Title: YTA7 ATPase histone chaperone YTA7 in Saccharomyces cerevisiae

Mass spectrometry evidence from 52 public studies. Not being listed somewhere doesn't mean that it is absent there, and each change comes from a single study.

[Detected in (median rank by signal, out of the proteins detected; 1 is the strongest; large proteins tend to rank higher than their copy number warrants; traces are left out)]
cultured cells  #1600 of 3800 (38 studies, middle half 1200 to 2200)
colonies  #1500 of 2500 (1 study)
meiotic cells  #1600 of 2600 (1 study)

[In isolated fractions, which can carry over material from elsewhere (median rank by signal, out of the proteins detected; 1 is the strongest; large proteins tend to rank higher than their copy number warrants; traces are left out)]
cultured cells, chromatin  #110 of 4300 (2 studies, 37 to 180)
cultured cells, nucleus  #370 of 3400 (1 study)
cultured cells, 24,000 g pellet  #680 of 3400 (1 study)

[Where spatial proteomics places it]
nucleus  yeast cells

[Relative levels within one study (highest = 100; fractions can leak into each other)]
fractions of cultured cells: 100 kDa filter retentate 100, 50 kDa filter retentate 21, 30 kDa filter retentate 20
fractions of cultured cells: 24,000 g pellet 100, 12,000 g pellet 53, 78,000 g pellet 43, 6,000 g pellet 25, down to cytosol 2

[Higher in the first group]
wild-type Saccharomyces cerevisiae cells grown in SCD medium | tunicamycin (4 h) vs untreated | 2.1× (n=4)
wild-type Saccharomyces cerevisiae cells grown in SCD medium | tunicamycin (4 h) vs untreated, in rpn4 deletion cells | 2.2× (n=4)
Saccharomyces cerevisiae cells | 37 °C for 60 min vs 25 °C, Hsf1-depleted Msn2/4-deleted cells | 2.1× (n=3)
Saccharomyces cerevisiae cells | Hsf1 depletion with Msn2/Msn4 deletion vs wild type, at 37 °C for 60 min | 2× (n=3)

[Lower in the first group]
chromatin fraction of alpha-factor G1-arrested Saccharomyces cerevisiae cells | Zeocin vs untreated, in wild-type cells | 2.6× (n=3)

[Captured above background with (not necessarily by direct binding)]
anti-GFP pull-downs from rapamycin-treated Saccharomyces cerevisiae cells | eGFP-Atg8 pull-down (wild-type Ede1) vs untagged control | 2.2× (n=4)
anti-GFP pull-downs from rapamycin-treated Saccharomyces cerevisiae cells | eGFP-Atg8 pull-down (Ede1 AIM mutant) vs untagged control | 2.7× (n=4)
affinity purifications of Sgo1-6His-3Flag from Saccharomyces cerevisiae cells arrested in benomyl vs affinity purifications from Saccharomyces cerevisiae cells arrested in benomyl | Sgo1-6His-3Flag pull-down vs untagged control | quantified only in wild-type Sgo1 (n=3)
anti-FLAG pull-downs of Sgo1-6His-3FLAG from benomyl-arrested Saccharomyces cerevisiae cells vs anti-FLAG pull-downs of untagged Sgo1 from benomyl-arrested Saccharomyces cerevisiae cells | Sgo1-FLAG pull-down vs untagged control | 3.2× (n=5)

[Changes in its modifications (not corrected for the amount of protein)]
S11 phosphorylation (P40340): Saccharomyces cerevisiae BY4741 cells | starvation vs exponential growth | 6.8× higher (n=2)
S1206 phosphorylation (P40340): Saccharomyces cerevisiae cells grown in synthetic dextrose complete medium | rim15 deletion vs wild type, both treated with rapamycin for 1 h | 4.1× higher (n=3)
S1290 phosphorylation (P40340): Saccharomyces cerevisiae cells grown in SD medium | 8 days of starvation vs exponential growth, both untreated | quantified only in day 8 untreated (n=3)
S241 phosphorylation (P40340): Saccharomyces cerevisiae cells grown in SD medium | heat shock vs exponential growth, both untreated | quantified only in heat shock untreated (n=3)
S241 phosphorylation (P40340): Saccharomyces cerevisiae BY4741 cells | starvation vs exponential growth | quantified only in Exponential (n=2)
S259 phosphorylation (P40340): Saccharomyces cerevisiae cells grown in SD medium | 8 days of starvation vs exponential growth, both untreated | 2.9× lower (n=3)
S259 phosphorylation (P40340): Saccharomyces cerevisiae BY4741 cells | starvation vs exponential growth | 3.6× lower (n=2)
S304 phosphorylation (P40340): Saccharomyces cerevisiae cells grown in SD medium | 8 days of starvation vs exponential growth, both untreated | 9× lower (n=3)
S304 phosphorylation (P40340): Saccharomyces cerevisiae BY4741 cells | starvation vs exponential growth | quantified only in Exponential (n=2)
S941 phosphorylation (P40340): Saccharomyces cerevisiae cells grown in SD medium | 8 days of starvation vs exponential growth, both untreated | quantified only in day 8 untreated (n=3)
T212 phosphorylation (P40340): W303 Saccharomyces cerevisiae cells synchronized in G1 with alpha factor and released | nocodazole mitotic arrest (90 min) vs early S-phase (30 min) after release from G1 | 1.4× higher (n=3)